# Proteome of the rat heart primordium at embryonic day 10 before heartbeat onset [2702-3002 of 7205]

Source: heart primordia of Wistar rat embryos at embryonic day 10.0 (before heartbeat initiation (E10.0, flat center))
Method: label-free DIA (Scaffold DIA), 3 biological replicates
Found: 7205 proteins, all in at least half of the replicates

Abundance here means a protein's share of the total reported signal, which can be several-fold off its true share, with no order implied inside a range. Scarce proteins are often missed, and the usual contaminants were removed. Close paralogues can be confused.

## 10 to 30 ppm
Aasdhppt
Abi1
Abr
Acad11
Add2
Adgrl2
Agl
Ago1
Akap1
Alcam
Aldh3a2
Aldh6a1
Alpl
Anapc5
Ankrd50
Ap1s1
Arg1
Armc9
Arvcf
Asf1a
Atad5
Atg4b
Bax
Bpnt1
Brd7
Brox
Bub1b
Camsap1
Camsap2
Camsap3
Carmil1
Casp6
Cbll1
Ccdc9
Cd59
Cdc27
Cdca8
Cdh11
Cdh3
Cdipt
Cdk5rap2
Cep43
Cfap36
Chchd6
Chlsn
Chmp7
Chtf18
Ciao3
Clk3
Clu
Cnn1
Cnot2
Cog4
Col14a1
Col4a1
Col6a1
Cops8
Creb1
Csnk1d
Cul4a
Cwc27
Dag1
Dars2
Dbr1
Dcps
Dctpp1
Ddx55
Dera
Dlgap4
Dnajc11
Dohh
Dpcd
Dpysl4
Dynlt1
Dyrk1a
Eef2k
Eps8
Eri1
Esrp1
Exoc7
Exosc1
Exosc4
Ezh2
Fads1
Fam120b
Fam29a
Fam91a1
Fbn1
Fcf1
Fhod1
Fkbp15
Fnbp4
Gab1
Gadd45gip1
Gcc2
Gfpt2
Gga2
Gipc1
Git1
Gle1
Glmn
GLTP
Gmpr2
Gna11
Gopc
Gpsm1
Grhpr
Gstm2
Gtf3c2
Haus3
Hexb
Hexim1
Hmbs
Homer1
Homer3
Hspa1a
Hspa2
Htra1
Ift27
Ift74
Igf1r
Igsf3
Ints10
Ints12
Jmjd1c
Kdm4b
Kdsr
Kit
Kpna3
Lad1
Lamtor1
Lancl2
Lcp1
Lgals3
Lin28b
Llgl2
Lnpep
LOC103690018
LOC103694869
LOC681410
Mark3
Max
Med24
Memo1
Mfsd10
Mios
Mmp14
Mpdz
Mphosph10
Mrpl19
Mrpl2
Mrpl28
Mrpl37
Mrpl39
Mrpl40
Mrpl42
Mrpl46
Mrpl47
Mrpl9
Mrps25
Mrps5
Mtch1
Myl7
Mylk
N4bp1
Naa16
Nav2
Ncln
Ncstn
Ndufaf5
Ndufb4
Nelfb
Nelfe
Nexn
Nfasc
Ngdn
Nherf2
Nit2
Nosip
Nradd
Nsun5
Ntmt1
Nucb2
Orc6
Otud6b
Oxsr1
Parp2
Paxbp1
Pcyox1l
Pdcd6
Pdia5
Pdxdc1
Pgrmc2
Pi4k2a
Pkp4
Plekha7
Plin2
Pnkp
Pot1
Pou2f1
Ppa2
Ppcs
Ppil4
Ppm1b
Ppp1r10
Ppp3r1
Prim1
Prkcd
Prpf39
Psph
Ptcd3
Ptgfrn
Ptprf
Pus10
Qprt
Rab10
Rab1A
Rab3gap1
Rab4a
Rabep2
Racgap1
Rad51
Rala
Ramac
Rbm33
Rbms2
Rbmx
Rbpms2
Rere
RGD1559896
RGD1560212
RGD1564541
Rhpn2
Riox1
Rnaseh2b
Ro60
Ror2
Scaf8
Scrn3
Sec16a
Septin2
Sestd1
Sh3glb1
Shc1
Shprh
Ska3
Slain2
Slc16a3
Slc1a5
Slc25a20
Smg8
Smyd5
Snf8
Snx18
Spc24
Srpk2
Stat3
Strip1
Suv39h1l1
Suv39h2
Syf2
Tab1
Tasor
Tbc1d13
Tbk1
Tm9sf2
Tmem209
Tmem33
Tmx3
Tnnt2
Topbp1
Trim27
Trip11
Trmt5
Tst
Ttk
Tubb3
Twf2
Txndc12
Ubn2
Unc119
Ung
Usp8
Vars2
Vps35l
Vps4a
Vps52
Vti1b
Washc5
Wdr45b
Wipf2
Xpo6
Xrcc4
Ybx1
Yeats2
Yif1b
Zc3hc1
Zfand6
Zfp609
Zfp687
Zwilch